Sus scrofa Arylamine N-acetyltransferase 1 isoform b (A0A480RQR3)

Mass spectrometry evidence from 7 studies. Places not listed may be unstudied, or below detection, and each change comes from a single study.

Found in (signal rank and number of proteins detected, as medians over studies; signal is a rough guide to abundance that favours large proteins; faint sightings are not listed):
- stomach fundus — rank 720 of 2400 (1 study)
- proximal colon — rank 1100 of 3500 (1 study)
- stomach pylorus — rank 1100 of 3000 (1 study)
- ileum — rank 1200 of 3300 (1 study)
- endometrium — rank 1800 of 5100 (1 study)
- jejunum — rank 1600 of 3500 (1 study)
- cecum — rank 1600 of 3500 (1 study)
- duodenum — rank 1600 of 3500 (1 study)
- kidney — rank 2000 of 3300 (1 study)
- pancreas — rank 3000 of 6000 (1 study)
- lung — rank 3400 of 6100 (1 study)
- anterior pituitary cells — rank 4100 of 6400 (1 study)

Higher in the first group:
- Duchenne muscular dystrophy model (DMD exon 52 deletion) vs wild type, in skeletal muscle (tibialis cranialis) of 3.5-month-old pigs: 2.9x (n=3)